Aldo-keto reductase family 1 member A1 (AKR1A1), Sus scrofa [P50578]

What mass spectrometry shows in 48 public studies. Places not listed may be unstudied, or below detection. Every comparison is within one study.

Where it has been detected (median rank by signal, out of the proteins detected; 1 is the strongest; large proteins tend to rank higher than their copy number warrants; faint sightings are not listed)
- kidney	rank 47 of 3300 (1 study)
- liver	rank 89 of 3700 (2 studies, 82 to 96)
- duodenum	rank 100 of 3500 (1 study)
- pancreas	rank 160 of 6500 (2 studies, 110 to 210)
- adenohypophysis	rank 100 of 2600 (1 study)
- peripheral blood mononuclear cells	rank 120 of 2800 (1 study)
- jejunum	rank 93 of 1300 (1 study)
- lung	rank 190 of 4200 (2 studies, 170 to 210)
- liver	rank 120 of 1500 (1 study)
- airway leukocytes	rank 160 of 2400 (1 study)
- artery	rank 160 of 2100 (1 study)
- endometrium	rank 260 of 5100 (1 study)
- jejunum	rank 220 of 3500 (1 study)
- jejunum (Sus scrofa domesticus with Porcine epidemic diarrhea virus)	rank 140 of 1300 (1 study)
- distal colon	rank 240 of 3200 (1 study)
- lung lower lobe	rank 240 of 3200 (1 study)
- lung	rank 230 of 2800 (2 studies, 180 to 290)
- stomach pylorus	rank 250 of 3000 (1 study)
- small intestine submucosa	rank 170 of 1300 (1 study)
- left atrium	rank 350 of 5200 (1 study)
- lung upper lobe	rank 270 of 2900 (1 study)
- breast	rank 240 of 2200 (1 study)
- pancreatic ductal organoids	rank 490 of 8300 (1 study)
- right atrium	rank 450 of 5200 (1 study)
- ileum	rank 360 of 3300 (1 study)
- caudate nucleus	rank 490 of 5100 (1 study)
- proximal colon	rank 410 of 3500 (1 study)
- right ventricle	rank 510 of 5000 (1 study)
- retina	rank 180 of 630 (2 studies, 150 to 220)
- cecum	rank 440 of 3500 (1 study)
- stomach fundus	rank 390 of 2400 (1 study)
- vocal fold	rank 320 of 1600 (1 study)
- cerebral cortex	rank 550 of 4600 (1 study)
- muscle satellite cells	rank 430 of 2700 (1 study)
- longissimus dorsi muscle	rank 590 of 5100 (1 study)
- anterior pituitary cells	rank 680 of 6400 (1 study)
- left ventricle	rank 600 of 5000 (1 study)
- granulosa cells	rank 560 of 3700 (2 studies, 400 to 720)
- skeletal muscle	rank 420 of 1800 (4 studies, 210 to 550)
- maxillary alveolar bone	rank 210 of 430 (1 study)
- mandibular alveolar bone	rank 210 of 400 (1 study)
- fermented sausage (Sus scrofa with Lactococcus lactis)	rank 500 of 1900 (1 study)
- heart left ventricle	rank 640 of 2400 (2 studies, 400 to 880)
- skeletal muscle (thigh)	rank 550 of 1700 (1 study)
- glomerulus	rank 490 of 1400 (1 study)
- IPEC-J2 cells	rank 630 of 2000 (1 study)
- heart	rank 590 of 1700 (3 studies, 350 to 680)
- articular cartilage	rank 340 of 520 (1 study)
- skeletal muscle (upper arm)	rank 600 of 1600 (1 study)
- oocytes	rank 650 of 1700 (1 study)
- IPEC-J2 cells (Sus scrofa with Salmonella enterica)	rank 730 of 2100 (1 study)
- sperm	rank 830 of 1700 (1 study)

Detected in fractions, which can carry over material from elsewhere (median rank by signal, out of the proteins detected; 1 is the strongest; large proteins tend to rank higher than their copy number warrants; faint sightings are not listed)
- kidney, cytosol	rank 64 of 1600 (1 study)
- liver, cytosol	rank 110 of 1300 (1 study)
- oviductal fluid, extracellular vesicles	rank 47 of 180 (1 study)
- artery, decellularized extracellular matrix	rank 180 of 2400 (1 study)
- seminal plasma, extracellular vesicles	rank 160 of 1500 (4 studies, 130 to 300)
- liver, microsomes	rank 320 of 1800 (1 study)
- gastric parietal cells, stimulation-associated vesicles	rank 510 of 2400 (1 study)
- gastric parietal cells, tubulovesicles	rank 520 of 2400 (1 study)

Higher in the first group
- abdominal sepsis with early APRV vs sham laparotomy — blood plasma of female Yorkshire pigs depleted of abundant proteins, 36 h into the experiment — 3.3× (n=4)
- antioxidant supplementation vs none, both on mycotoxin-contaminated diet — cytosolic fraction of kidney from weaned piglets — 1.6× (n=4)
- DMD exon 52 deletion vs wild type, 4 months old — skeletal muscle of domestic pigs — 2.4× (n=4)

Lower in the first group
- PEDV infection vs uninfected control — jejunum of 7-day-old piglets — 1.5× (n=7)

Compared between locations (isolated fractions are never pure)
- jejunum vs proximal colon — gastrointestinal mucus of adult pig — 1.3× higher (n=3)